== Small molecules identified in mouse ovaries by untargeted LC-MS/MS ==

Adult female mice received one intraperitoneal injection of ampicillin, vancomycin or saline and were dissected one or six days later, and samples from all of these conditions are pooled here. Ovarian tissue was homogenised, extracted in methanol and analysed by reverse-phase liquid chromatography with positive-mode tandem mass spectrometry. Compounds were named by matching their fragment spectra to reference libraries.

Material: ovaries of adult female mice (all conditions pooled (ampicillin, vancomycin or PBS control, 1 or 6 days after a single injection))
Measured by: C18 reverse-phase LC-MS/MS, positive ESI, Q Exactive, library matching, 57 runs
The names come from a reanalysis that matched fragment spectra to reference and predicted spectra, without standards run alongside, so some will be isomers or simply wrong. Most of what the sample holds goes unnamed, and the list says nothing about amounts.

name,runs_identified_in
Arginine,57/57
Pantothenic acid,57/57
Phosphocholine,56/57
Glycerophosphocholine,54/57
Glutamic acid,36/57
Taurine,36/57
N6-Succinyladenosine,30/57
Adenosine,27/57
Spermidine,24/57
Histidine,17/57
Spermine,13/57
Ergothioneine,9/57
CAR 2:0,8/57
Methionine,8/57
S-Adenosylmethionine,6/57
Cysteinylglycine,4/57
Tyrosine,4/57

The polyamines spermidine and spermine were identified together with S-adenosylmethionine. Decarboxylated S-adenosylmethionine supplies the aminopropyl groups used to build these polyamines, which are abundant in proliferating tissue. The 57 runs come from 30 mice, so some animals contributed more than one sample and the runs are not all independent individuals.